## Chlorocebus sabaeus ALG2 (ALG2 alpha-1,3/1,6-mannosyltransferase)

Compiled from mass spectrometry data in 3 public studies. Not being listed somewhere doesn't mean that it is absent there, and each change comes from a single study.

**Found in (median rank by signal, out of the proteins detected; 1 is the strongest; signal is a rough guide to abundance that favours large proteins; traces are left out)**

  Vero E6 cells [rank 1600 of 6100 (1 study)]
  Vero E6 cells (Chlorocebus sabaeus with Severe acute respiratory syndrome coronavirus 2) [rank 1800 of 5300 (2 studies, 1600 to 2000)]
  COS-7 cells [rank 2400 of 7900 (1 study)]